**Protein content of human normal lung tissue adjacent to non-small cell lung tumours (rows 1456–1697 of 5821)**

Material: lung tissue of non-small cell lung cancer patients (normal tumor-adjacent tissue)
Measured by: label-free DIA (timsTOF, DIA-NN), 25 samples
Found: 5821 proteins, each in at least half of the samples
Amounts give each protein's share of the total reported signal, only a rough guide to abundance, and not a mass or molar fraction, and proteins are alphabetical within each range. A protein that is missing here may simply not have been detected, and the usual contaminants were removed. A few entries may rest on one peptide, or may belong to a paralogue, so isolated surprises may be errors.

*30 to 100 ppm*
gene	name
ABI1/ABI2	Abl interactor 1
ABI3BP	Target of Nesh-SH3
ACADS	Short-chain specific acyl-CoA dehydrogenase, mitochondrial
ACADSB	Short/branched chain specific acyl-CoA dehydrogenase, mitochondrial
ACSL5	Long-chain-fatty-acid--CoA ligase 5
AFG3L2	Mitochondrial inner membrane m-AAA protease component AFG3L2
AHCYL1/AHCYL2	S-adenosylhomocysteine hydrolase-like protein 1
AIMP1	Aminoacyl tRNA synthase complex-interacting multifunctional protein 1
AKR1E2	1,5-anhydro-D-fructose reductase
ALDH1B1	Aldehyde dehydrogenase X, mitochondrial
ALOX5	Polyunsaturated fatty acid 5-lipoxygenase
ANO6	Anoctamin-6
AP1G1	AP-1 complex subunit gamma-1
ARF5	ADP-ribosylation factor 5
ARL3	ADP-ribosylation factor-like protein 3
ATP6V1G1	V-type proton ATPase subunit G 1
BUB3	Mitotic checkpoint protein BUB3
BZW1	eIF5-mimic protein 2
C1QA	Complement C1q subcomponent subunit A
C2	Complement C2
C4B	Complement C4-B
C6	Complement component C6
C8B	Complement component C8 beta chain
C8G	Complement component C8 gamma chain
CAB39	Calcium-binding protein 39
CAMK2G/CAMK2D	Calcium/calmodulin-dependent protein kinase type II subunit gamma
CAPS	Calcyphosin
CARS1	Cysteine--tRNA ligase, cytoplasmic
CASP1	Caspase-1
CBX1	Chromobox protein homolog 1
CD163	Scavenger receptor cysteine-rich type 1 protein M130
CDH1	Cadherin-1
CHMP1B	Charged multivesicular body protein 1b
CHMP2A	Charged multivesicular body protein 2a
CLDN5	Claudin-5
CLINT1	Clathrin interactor 1
COL4A2	Collagen alpha-2(IV) chain
COPS4	COP9 signalosome complex subunit 4
COPS6	COP9 signalosome complex subunit 6
CSE1L	Exportin-2
CYRIB	CYFIP-related Rac1 interactor B
DAZAP1	DAZ-associated protein 1
DBT	Lipoamide acyltransferase component of branched-chain alpha-keto acid dehydrogenase complex, mitochondrial
DIABLO	Diablo IAP-binding mitochondrial protein
DNAJB1	DnaJ homolog subfamily B member 1
DPM1	Dolichol-phosphate mannosyltransferase subunit 1
DTYMK	Thymidylate kinase
DUSP3	Dual specificity protein phosphatase 3
DYNC1LI2	Cytoplasmic dynein 1 light intermediate chain 2
EBP	3-beta-hydroxysteroid-Delta(8),Delta(7)-isomerase
EHD3	EH domain-containing protein 3
EIF3B	Eukaryotic translation initiation factor 3 subunit B
EIF3D	Eukaryotic translation initiation factor 3 subunit D
EIF3F	Eukaryotic translation initiation factor 3 subunit F
EIF3I	Eukaryotic translation initiation factor 3 subunit I
EIF4A2	Eukaryotic initiation factor 4A-II
EML2	Echinoderm microtubule-associated protein-like 2
ENAH	Protein enabled homolog
ENDOD1	Endonuclease domain-containing 1 protein
ENO3	Beta-enolase
EPX	Eosinophil peroxidase
ERLIN1/ERLIN2	Erlin-1
FAH	Fumarylacetoacetase
FAM162A	Protein FAM162A
FARP1	FERM, ARHGEF and pleckstrin domain-containing protein 1
FARSA	Phenylalanine--tRNA ligase alpha subunit
FARSB	Phenylalanine--tRNA ligase beta subunit
FKBP9	Peptidyl-prolyl cis-trans isomerase FKBP9
FLII	Protein flightless-1 homolog
FOLR1	Folate receptor alpha
FUBP3	Far upstream element-binding protein 3
GALK1	Galactokinase
GARS1	Glycine--tRNA ligase
GBE1	1,4-alpha-glucan-branching enzyme
GHITM	Growth hormone-inducible transmembrane protein
GLG1	Golgi apparatus protein 1
GMFB	Glia maturation factor beta
GMPPB	Mannose-1-phosphate guanylyltransferase catalytic subunit beta
GNA13	Guanine nucleotide-binding protein subunit alpha-13
GNB4	Guanine nucleotide-binding protein subunit beta-4
GORASP2	Golgi reassembly-stacking protein 2
GPS1	COP9 signalosome complex subunit 1
GSTM2	Glutathione S-transferase Mu 2
GTF2I	General transcription factor II-I
HAGH	Hydroxyacylglutathione hydrolase, mitochondrial
HARS1/HARS2	Histidine--tRNA ligase, cytoplasmic
HEBP2	Heme-binding protein 2
HGS	Hepatocyte growth factor-regulated tyrosine kinase substrate
HLA-DQB1	HLA class II histocompatibility antigen, DQ beta 1 chain
HMGCL	Hydroxymethylglutaryl-CoA lyase, mitochondrial
HNRNPAB	Heterogeneous nuclear ribonucleoprotein A/B
HNRNPUL1	Heterogeneous nuclear ribonucleoprotein U-like protein 1
HSP90AB2P	Putative heat shock protein HSP 90-beta 2
HSPA2	Heat shock-related 70 kDa protein 2
HVCN1	Voltage-gated hydrogen channel 1
IAH1	Isoamyl acetate-hydrolyzing esterase 1 homolog
IARS1	Isoleucine--tRNA ligase, cytoplasmic
IARS2	Isoleucine--tRNA ligase, mitochondrial
IFI16	Gamma-interferon-inducible protein 16
IGHV4-28	Immunoglobulin heavy variable 4-28
IGLV3-9/IGLV3-21	Immunoglobulin lambda variable 3-9
IPO7	Importin-7
ISOC1	Isochorismatase domain-containing protein 1
ITGA5	Integrin alpha-5
ITGAV	Integrin alpha-V
KANK3	KN motif and ankyrin repeat domain-containing protein 3
KGD4	Alpha-ketoglutarate dehydrogenase component 4
KIF5C/KIF5B/KIF5A	Kinesin heavy chain isoform 5C
KLC1/KLC2/KLC4	Kinesin light chain 1
KLKB1	Plasma kallikrein
LAMTOR1	Ragulator complex protein LAMTOR1
LAMTOR2	Ragulator complex protein LAMTOR2
LAMTOR5	Ragulator complex protein LAMTOR5
LEMD2	LEM domain-containing protein 2
LGALS9	Galectin-9
LIN7A/LIN7C	Protein lin-7 homolog A
LIPA	Lysosomal acid lipase/cholesteryl ester hydrolase
LRPPRC	Leucine-rich PPR motif-containing protein, mitochondrial
LRRC47	Leucine-rich repeat-containing protein 47
LSM6	U6 snRNA-associated Sm-like protein LSm6
LUC7L2	Putative RNA-binding protein Luc7-like 2
LZIC	Protein LZIC
M6PR	Cation-dependent mannose-6-phosphate receptor
MAGOH/MAGOHB	Protein mago nashi homolog
MAP2K1	Dual specificity mitogen-activated protein kinase kinase 1
MAP2K2/MAP2K1	Dual specificity mitogen-activated protein kinase kinase 2
MAPRE2	Microtubule-associated protein RP/EB family member 2
ME2	NAD-dependent malic enzyme, mitochondrial
MTAP	S-methyl-5'-thioadenosine phosphorylase
MTDH	Protein LYRIC
MTPN	Myotrophin
NAXD	ATP-dependent (S)-NAD(P)H-hydrate dehydratase
NCKAP1	Nck-associated protein 1
NCLN	BOS complex subunit NCLN
NDUFA13	NADH dehydrogenase [ubiquinone] 1 alpha subcomplex subunit 13
NDUFB10	NADH dehydrogenase [ubiquinone] 1 beta subcomplex subunit 10
NDUFC2	NADH dehydrogenase [ubiquinone] 1 subunit C2
NDUFS2	NADH dehydrogenase [ubiquinone] iron-sulfur protein 2, mitochondrial
NDUFS4	NADH dehydrogenase [ubiquinone] iron-sulfur protein 4, mitochondrial
NDUFS7	NADH dehydrogenase [ubiquinone] iron-sulfur protein 7, mitochondrial
NES	Nestin
NHERF1	Na(+)/H(+) exchange regulatory cofactor NHE-RF1
NHP2	H/ACA ribonucleoprotein complex subunit 2
NIPSNAP1	Protein NipSnap homolog 1
NIPSNAP3A	Protein NipSnap homolog 3A
NIT2	Omega-amidase NIT2
NME3	Nucleoside diphosphate kinase 3
NOP58	Nucleolar protein 58
NT5E	5'-nucleotidase
NUDC	Nuclear migration protein nudC
NUDT5	ADP-sugar pyrophosphatase
OSTF1	Osteoclast-stimulating factor 1
OXSR1	Serine/threonine-protein kinase OSR1
PAFAH1B3	Platelet-activating factor acetylhydrolase IB subunit alpha1
PAICS	Bifunctional phosphoribosylaminoimidazole carboxylase/phosphoribosylaminoimidazole succinocarboxamide synthetase
PAK2	Serine/threonine-protein kinase PAK 2
PDCD4	Programmed cell death protein 4
PDLIM3	PDZ and LIM domain protein 3
PFDN1	Prefoldin subunit 1
PGM3	Phosphoacetylglucosamine mutase
PLEKHO2	Pleckstrin homology domain-containing family O member 2
PLSCR1	Phospholipid scramblase 1
PPP3CA	Protein phosphatase 3 catalytic subunit alpha
PPP3CB/PPP3CA	Serine/threonine-protein phosphatase 2B catalytic subunit beta isoform
PREP	Prolyl endopeptidase
PRG2	Bone marrow proteoglycan
PROS1	Vitamin K-dependent protein S
PRPF8	Pre-mRNA-processing-splicing factor 8
PSIP1	PC4 and SFRS1-interacting protein
PSMD14	26S proteasome non-ATPase regulatory subunit 14
PSMD7	26S proteasome non-ATPase regulatory subunit 7
PSMF1	Proteasome inhibitor PI31 subunit
PTGDS	Prostaglandin-H2 D-isomerase
PTK7	Inactive tyrosine-protein kinase 7
PTPN11	Tyrosine-protein phosphatase non-receptor type 11
PTPN6	Tyrosine-protein phosphatase non-receptor type 6
RAB1B	Ras-related protein Rab-1B
RAB21	Ras-related protein Rab-21
RAB27B/RAB27A	Ras-related protein Rab-27B
RAP2B	Ras-related protein Rap-2b
RBBP9	Serine hydrolase RBBP9
RBM8A	RNA-binding protein 8A
RCC1	Regulator of chromosome condensation
RER1	Protein RER1
ROCK2/ROCK1	Rho-associated protein kinase 2
RPA2	Replication protein A 32 kDa subunit
RPA3	Replication protein A 14 kDa subunit
RPL36A/RPL36AL	Large ribosomal subunit protein eL42
RPL36AL	Ribosomal protein eL42-like
RPS24	Small ribosomal subunit protein eS24
RTRAF	RNA transcription, translation and transport factor protein
SAR1B	Small COPII coat GTPase SAR1B
SCEL	Sciellin
SCO1	Protein SCO1 homolog, mitochondrial
SDCBP	Syntenin-1
SEC24C	Protein transport protein Sec24C
SEPTIN10	Septin-10
SH3GL1/SH3GL2	Endophilin-A2
SLC25A12/SLC25A13	Electrogenic aspartate/glutamate antiporter SLC25A12, mitochondrial
SLC27A3	Long-chain fatty acid transport protein 3
SLPI	Antileukoproteinase
SMC1A	Structural maintenance of chromosomes protein 1A
SNRNP200	U5 small nuclear ribonucleoprotein 200 kDa helicase
SNRPGP15/SNRPG	Putative small nuclear ribonucleoprotein G-like protein 15
SNTB2	Beta-2-syntrophin
SNX5	Sorting nexin-5
SPCS2	Signal peptidase complex subunit 2
SPR	Sepiapterin reductase
SRPRB	Signal recognition particle receptor subunit beta
SRRT	Serrate RNA effector molecule homolog
SRSF6	Serine/arginine-rich splicing factor 6
STAT3	Signal transducer and activator of transcription 3
STRAP	Serine-threonine kinase receptor-associated protein
TARDBP	TAR DNA-binding protein 43
TAX1BP3	Tax1-binding protein 3
TBCB	Tubulin-folding cofactor B
TIA1/TIAL1	Cytotoxic granule associated RNA binding protein TIA1
TM9SF3	Transmembrane 9 superfamily member 3
TM9SF4	Transmembrane 9 superfamily member 4
TMED7	Transmembrane emp24 domain-containing protein 7
TMEM205	Transmembrane protein 205
TMEM97	Sigma intracellular receptor 2
TMX3	Protein disulfide-isomerase TMX3
TMX4	Thioredoxin-related transmembrane protein 4
TRAPPC3	Trafficking protein particle complex subunit 3
TRIM25	E3 ubiquitin/ISG15 ligase TRIM25
TSN	Translin
TUBB3/TUBB6	Tubulin beta-3 chain
TWF2	Twinfilin-2
TXNRD1	Thioredoxin reductase 1, cytoplasmic
UBE2M	NEDD8-conjugating enzyme Ubc12
UQCR10	Cytochrome b-c1 complex subunit 9
UQCRB	Cytochrome b-c1 complex subunit 7
VARS1	Valine--tRNA ligase
VASP	Vasodilator-stimulated phosphoprotein
VPS25	Vacuolar protein-sorting-associated protein 25
VTA1	Vacuolar protein sorting-associated protein VTA1 homolog
VWA5A	von Willebrand factor A domain-containing protein 5A
WASF2	Actin-binding protein WASF2
WBP2	WW domain-binding protein 2
ZMPSTE24	CAAX prenyl protease 1 homolog
ZNF207	BUB3-interacting and GLEBS motif-containing protein ZNF207